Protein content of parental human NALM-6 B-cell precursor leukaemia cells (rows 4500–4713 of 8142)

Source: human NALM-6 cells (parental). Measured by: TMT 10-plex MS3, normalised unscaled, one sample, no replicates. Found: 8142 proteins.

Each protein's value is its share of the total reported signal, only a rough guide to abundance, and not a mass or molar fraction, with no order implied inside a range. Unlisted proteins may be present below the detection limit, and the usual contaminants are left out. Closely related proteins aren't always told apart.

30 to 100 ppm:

| gene name | accession | name |
| --- | --- | --- |
| AAMDC | Q9H7C9 | Mth938 domain-containing protein |
| ADAM9 | Q13443 | Disintegrin and metalloproteinase domain-containing protein 9 |
| ADPGK | Q9BRR6 | ADP-dependent glucokinase |
| AFF1 | P51825 | AF4/FMR2 family member 1 |
| AKAP11 | Q9UKA4 | A-kinase anchor protein 11 |
| ANAPC4 | Q9UJX5 | Anaphase-promoting complex subunit 4 |
| APOBEC3B | Q9UH17 | DNA dC->dU-editing enzyme APOBEC-3B |
| APOOL | Q6UXV4 | MICOS complex subunit MIC27 |
| ARHGAP11A | Q6P4F7 | Rho GTPase-activating protein 11A |
| ARHGAP6 | O43182 | Rho GTPase-activating protein 6 |
| ARMCX3 | Q9UH62 | Armadillo repeat-containing X-linked protein 3 |
| ATAD3B | Q5T9A4 | ATPase family AAA domain-containing protein 3B |
| ATP7A | Q04656 | Copper-transporting ATPase 1 |
| BDP1 | A6H8Y1 | Transcription factor TFIIIB component B'' homolog |
| BECN1 | Q14457 | Beclin-1 |
| BET1L | Q9NYM9 | BET1-like protein |
| BLOC1S5 | Q8TDH9 | Biogenesis of lysosome-related organelles complex 1 subunit 5 |
| BOLA2 | Q9H3K6 | BolA-like protein 2 |
| BPGM | P07738 | Bisphosphoglycerate mutase |
| BSDC1 | Q9NW68 | BSD domain-containing protein 1 |
| BUD23 | O43709 | 18S rRNA (guanine-N(7))-methyltransferase |
| C10orf76 | GENCDS_ENST00000370033.8 | chromosome 10 open reading frame 76 |
| C16orf58 | GENCDS_ENST00000327237.6 | chromosome 16 open reading frame 58 |
| C17orf62 | GENCDS_ENST00000577732.5 | chromosome 17 open reading frame 62 |
| C2orf49 | Q9BVC5 | Ashwin |
| CARNMT1 | Q8N4J0 | Carnosine N-methyltransferase |
| CASP4 | P49662 | Caspase-4 |
| CBFA2T2 | O43439 | Protein CBFA2T2 |
| CBFA2T3 | O75081 | Protein CBFA2T3 |
| CCDC90B | Q9GZT6 | Coiled-coil domain-containing protein 90B, mitochondrial |
| CD22 | P20273 | B-cell receptor CD22 |
| CD53 | P19397 | Leukocyte surface antigen CD53 |
| CD79B | P40259 | B-cell antigen receptor complex-associated protein beta chain |
| CDCA3 | Q99618 | Cell division cycle-associated protein 3 |
| CDCA7 | Q9BWT1 | Cell division cycle-associated protein 7 |
| CENPB | P07199 | Major centromere autoantigen B |
| CEP135 | Q66GS9 | Centrosomal protein of 135 kDa |
| CEP57 | Q86XR8 | Centrosomal protein of 57 kDa |
| CHCHD4 | Q8N4Q1 | Mitochondrial intermembrane space import and assembly protein 40 |
| CHTF8 | P0CG13 | Chromosome transmission fidelity protein 8 homolog |
| CHURC1 | Q8WUH1 | Protein Churchill |
| CLK3 | P49761 | Dual specificity protein kinase CLK3 |
| CMC2 | Q9NRP2 | COX assembly mitochondrial protein 2 homolog |
| COQ3 | Q9NZJ6 | Ubiquinone biosynthesis O-methyltransferase, mitochondrial |
| COQ5 | Q5HYK3 | 2-methoxy-6-polyprenyl-1,4-benzoquinol methylase, mitochondrial |
| COX11 | Q9Y6N1 | Cytochrome c oxidase assembly protein COX11, mitochondrial |
| COX7C | P15954 | Cytochrome c oxidase subunit 7C, mitochondrial |
| CPNE7 | Q9UBL6 | Copine-7 |
| CRELD2 | Q6UXH1 | Protein disulfide isomerase CRELD2 |
| CYB5R4 | Q7L1T6 | Cytochrome b5 reductase 4 |
| DGKD | Q16760 | Diacylglycerol kinase delta |
| DNMT3B | Q9UBC3 | DNA (cytosine-5)-methyltransferase 3B |
| ECSIT | Q9BQ95 | Evolutionarily conserved signaling intermediate in Toll pathway, mitochondrial |
| EDEM1 | Q92611 | ER degradation-enhancing alpha-mannosidase-like protein 1 |
| EIF2AK1 | Q9BQI3 | Eukaryotic translation initiation factor 2-alpha kinase 1 |
| EPB41L5 | Q9HCM4 | Band 4.1-like protein 5 |
| ERI3 | O43414 | ERI1 exoribonuclease 3 |
| ETS1 | P14921 | Protein C-ets-1 |
| FADS2 | O95864 | Acyl-CoA 6-desaturase |
| FAM103A1 | GENCDS_ENST00000304191.3 | family with sequence similarity 103 member A1 |
| FAM129A | GENCDS_ENST00000367511.3 | family with sequence similarity 129 member A |
| FAM221A | A4D161 | Protein FAM221A |
| FAM32A | Q9Y421 | Protein FAM32A |
| FBXL18 | Q96ME1 | F-box/LRR-repeat protein 18 |
| FBXL20 | Q96IG2 | F-box/LRR-repeat protein 20 |
| FBXO3 | Q9UK99 | F-box only protein 3 |
| FBXO30 | Q8TB52 | F-box only protein 30 |
| FBXO7 | Q9Y3I1 | F-box only protein 7 |
| FGFR1OP | GENCDS_ENST00000366847.8 | FGFR1 oncogene partner |
| FIG4 | Q92562 | Polyphosphoinositide phosphatase |
| FTL | P02792 | Ferritin light chain |
| GAA | P10253 | Lysosomal alpha-glucosidase |
| GAMT | Q14353 | Guanidinoacetate N-methyltransferase |
| GCLM | P48507 | Glutamate--cysteine ligase regulatory subunit |
| GENCDS_ENST00000358935.2 | GENCDS_ENST00000358935.2 | membrane associated ring-CH-type finger 5 |
| GIMAP2 | Q9UG22 | GTPase IMAP family member 2 |
| GNAI1 | P63096 | Guanine nucleotide-binding protein G(i) subunit alpha-1 |
| GNB1L | Q9BYB4 | Guanine nucleotide-binding protein subunit beta-like protein 1 |
| GNPDA2 | Q8TDQ7 | Glucosamine-6-phosphate deaminase 2 |
| GOLGA7 | Q7Z5G4 | Golgin subfamily A member 7 |
| GOSR2 | O14653 | Golgi SNAP receptor complex member 2 |
| GSTCD | Q8NEC7 | Glutathione S-transferase C-terminal domain-containing protein |
| GSTZ1 | O43708 | Maleylacetoacetate isomerase |
| GTSF1 | Q8WW33 | Gametocyte-specific factor 1 |
| HEATR6 | Q6AI08 | HEAT repeat-containing protein 6 |
| HINT3 | Q9NQE9 | Adenosine 5'-monophosphoramidase HINT3 |
| HLA-DPA1 | P20036 | HLA class II histocompatibility antigen, DP alpha 1 chain |
| ICAM1 | P05362 | Intercellular adhesion molecule 1 |
| ICE2 | Q659A1 | Little elongation complex subunit 2 |
| IGF2BP2 | Q9Y6M1 | Insulin-like growth factor 2 mRNA-binding protein 2 |
| JAGN1 | Q8N5M9 | Protein jagunal homolog 1 |
| JAK3 | P52333 | Tyrosine-protein kinase JAK3 |
| KAT14 | Q9H8E8 | Cysteine-rich protein 2-binding protein |
| KIAA0100 | GENCDS_ENST00000528896.6 |  |
| KIF21A | Q7Z4S6 | Kinesin-like protein KIF21A |
| KMT2C | Q8NEZ4 | Histone-lysine N-methyltransferase 2C |
| LACTB | P83111 | Serine beta-lactamase-like protein LACTB, mitochondrial |
| LIMD2 | Q9BT23 | LIM domain-containing protein 2 |
| LRCH4 | O75427 | Leucine-rich repeat and calponin homology domain-containing protein 4 |
| LRRC42 | Q9Y546 | Leucine-rich repeat-containing protein 42 |
| MCUB | Q9NWR8 | Calcium uniporter regulatory subunit MCUb, mitochondrial |
| MED30 | Q96HR3 | Mediator of RNA polymerase II transcription subunit 30 |
| MRPL2 | Q5T653 | Large ribosomal subunit protein uL2m |
| MRPL41 | Q8IXM3 | Large ribosomal subunit protein mL41 |
| MRPL50 | Q8N5N7 | Large ribosomal subunit protein mL50 |
| MRPL53 | Q96EL3 | Large ribosomal subunit protein mL53 |
| MRPS11 | P82912 | Small ribosomal subunit protein uS11m |
| MRPS18B | Q9Y676 | Small ribosomal subunit protein mS40 |
| MT1B | P07438 | Metallothionein-1B |
| MTMR10 | Q9NXD2 | Myotubularin-related protein 10 |
| MYO18B | Q8IUG5 | Unconventional myosin-XVIIIb |
| NAT1 | P18440 | Arylamine N-acetyltransferase 1 |
| NCSTN | Q92542 | Nicastrin |
| NDUFB5 | O43674 | NADH dehydrogenase [ubiquinone] 1 beta subcomplex subunit 5, mitochondrial |
| NEK4 | P51957 | Serine/threonine-protein kinase Nek4 |
| NFATC2IP | Q8NCF5 | NFATC2-interacting protein |
| NIT1 | Q86X76 | Deaminated glutathione amidase |
| NLRP2 | Q9NX02 | NACHT, LRR and PYD domains-containing protein 2 |
| NRM | Q8IXM6 | Nurim |
| OSBPL6 | Q9BZF3 | Oxysterol-binding protein-related protein 6 |
| PAK1 | Q13153 | Serine/threonine-protein kinase PAK 1 |
| PANK2 | Q9BZ23 | Pantothenate kinase 2, mitochondrial |
| PAPOLG | Q9BWT3 | Poly(A) polymerase gamma |
| PARP9 | Q8IXQ6 | Protein mono-ADP-ribosyltransferase PARP9 |
| PDZD8 | Q8NEN9 | PDZ domain-containing protein 8 |
| PEX1 | O43933 | Peroxisomal ATPase PEX1 |
| PEX3 | P56589 | Peroxisomal biogenesis factor 3 |
| PHF2 | O75151 | Lysine-specific demethylase PHF2 |
| PHF20L1 | A8MW92 | PHD finger protein 20-like protein 1 |
| PJA2 | O43164 | E3 ubiquitin-protein ligase Praja-2 |
| PLSCR1 | O15162 | Phospholipid scramblase 1 |
| POLG2 | Q9UHN1 | DNA polymerase subunit gamma-2 |
| POT1 | Q9NUX5 | Protection of telomeres protein 1 |
| PRMT6 | Q96LA8 | Protein arginine N-methyltransferase 6 |
| PRMT7 | Q9NVM4 | Protein arginine N-methyltransferase 7 |
| PTP4A2 | Q12974 | Protein tyrosine phosphatase type IVA 2 |
| PTPN9 | P43378 | Tyrosine-protein phosphatase non-receptor type 9 |
| PTPRA | P18433 | Receptor-type tyrosine-protein phosphatase alpha |
| PUS10 | Q3MIT2 | tRNA pseudouridine synthase Pus10 |
| QPRT | Q15274 | Nicotinate-nucleotide pyrophosphorylase [carboxylating] |
| RAB24 | Q969Q5 | Ras-related protein Rab-24 |
| RAB27A | P51159 | Ras-related protein Rab-27A |
| RABEPK | Q7Z6M1 | Rab9 effector protein with kelch motifs |
| RAD51 | Q06609 | DNA repair protein RAD51 homolog 1 |
| RAPGEF1 | Q13905 | Rap guanine nucleotide exchange factor 1 |
| RASSF5 | Q8WWW0 | Ras association domain-containing protein 5 |
| RBX1 | P62877 | E3 ubiquitin-protein ligase RBX1 |
| RCCD1 | A6NED2 | RCC1 domain-containing protein 1 |
| RCHY1 | Q96PM5 | RING finger and CHY zinc finger domain-containing protein 1 |
| RER1 | O15258 | Protein RER1 |
| RERE | Q9P2R6 | Arginine-glutamic acid dipeptide repeats protein |
| RNF220 | Q5VTB9 | E3 ubiquitin-protein ligase RNF220 |
| RUBCN | Q92622 | Run domain Beclin-1-interacting and cysteine-rich domain-containing protein |
| RUFY3 | Q7L099 | Protein RUFY3 |
| RWDD4 | Q6NW29 | RWD domain-containing protein 4 |
| SCAMP4 | Q969E2 | Secretory carrier-associated membrane protein 4 |
| SEPSECS | Q9HD40 | O-phosphoseryl-tRNA(Sec) selenium transferase |
| SIK3 | Q9Y2K2 | Serine/threonine-protein kinase SIK3 |
| SIRT6 | Q8N6T7 | NAD-dependent protein deacylase sirtuin-6 |
| SLC33A1 | O00400 | Acetyl-coenzyme A transporter 1 |
| SLC35B2 | Q8TB61 | Adenosine 3'-phospho 5'-phosphosulfate transporter 1 |
| SLC39A7 | Q92504 | Zinc transporter SLC39A7 |
| SMAP1 | Q8IYB5 | Stromal membrane-associated protein 1 |
| SMTN | P53814 | Smoothelin |
| SMYD2 | Q9NRG4 | N-lysine methyltransferase SMYD2 |
| SNAPIN | O95295 | SNARE-associated protein Snapin |
| SNRPF | P62306 | Small nuclear ribonucleoprotein F |
| SNUPN | O95149 | Snurportin-1 |
| SNX9 | Q9Y5X1 | Sorting nexin-9 |
| SOCS2 | O14508 | Suppressor of cytokine signaling 2 |
| SP4 | Q02446 | Transcription factor Sp4 |
| SPINDOC | Q9BUA3 | Spindlin interactor and repressor of chromatin-binding protein |
| SPRYD4 | Q8WW59 | SPRY domain-containing protein 4 |
| SSNA1 | O43805 | Microtubule nucleation factor SSNA1 |
| STX17 | P56962 | Syntaxin-17 |
| STXBP5 | Q5T5C0 | Syntaxin-binding protein 5 |
| SUPT3H | O75486 | Transcription initiation protein SPT3 homolog |
| SUPT4H1 | P63272 | Transcription elongation factor SPT4 |
| SYVN1 | Q86TM6 | E3 ubiquitin-protein ligase synoviolin |
| TAF9 | Q16594 | Transcription initiation factor TFIID subunit 9 |
| TBC1D10A | Q9BXI6 | TBC1 domain family member 10A |
| TDRKH | Q9Y2W6 | Tudor and KH domain-containing protein |
| TEX2 | Q8IWB9 | Testis-expressed protein 2 |
| THEM6 | Q8WUY1 | Protein THEM6 |
| TIMM21 | Q9BVV7 | Mitochondrial import inner membrane translocase subunit Tim21 |
| TMED3 | Q9Y3Q3 | Transmembrane emp24 domain-containing protein 3 |
| TMED4 | Q7Z7H5 | Transmembrane emp24 domain-containing protein 4 |
| TMEM135 | Q86UB9 | Transmembrane protein 135 |
| TMEM245 | Q9H330 | Transmembrane protein 245 |
| TMEM259 | Q4ZIN3 | Membralin |
| TMEM70 | Q9BUB7 | Transmembrane protein 70, mitochondrial |
| TPM1 | P09493 | Tropomyosin alpha-1 chain |
| TPP1 | O14773 | Tripeptidyl-peptidase 1 |
| TRABD | Q9H4I3 | TraB domain-containing protein |
| TRAF6 | Q9Y4K3 | TNF receptor-associated factor 6 |
| TRAPPC10 | P48553 | Trafficking protein particle complex subunit 10 |
| TRIM65 | Q6PJ69 | E3 ubiquitin-protein ligase TRIM65 |
| TRMT10A | Q8TBZ6 | tRNA methyltransferase 10 homolog A |
| TSEN54 | Q7Z6J9 | tRNA-splicing endonuclease subunit Sen54 |
| TYW3 | Q6IPR3 | tRNA wybutosine-synthesizing protein 3 homolog |
| UBE2E2 | Q96LR5 | Ubiquitin-conjugating enzyme E2 E2 |
| UFM1 | P61960 | Ubiquitin-fold modifier 1 |
| UFSP2 | Q9NUQ7 | Ufm1-specific protease 2 |
| USP37 | Q86T82 | Ubiquitin carboxyl-terminal hydrolase 37 |
| UXT | Q9UBK9 | Protein UXT |
| VPS25 | Q9BRG1 | Vacuolar protein-sorting-associated protein 25 |
| WBP2 | Q969T9 | WW domain-binding protein 2 |
| XPR1 | Q9UBH6 | Solute carrier family 53 member 1 |
| YRDC | Q86U90 | Threonylcarbamoyl-AMP synthase |
| ZFYVE26 | Q68DK2 | Zinc finger FYVE domain-containing protein 26 |
| ZNF107 | Q9UII5 | Zinc finger protein 107 |
| ZNF185 | O15231 | Zinc finger protein 185 |
| ZNF48 | Q96MX3 | Zinc finger protein 48 |
| ZNF668 | Q96K58 | Zinc finger protein 668 |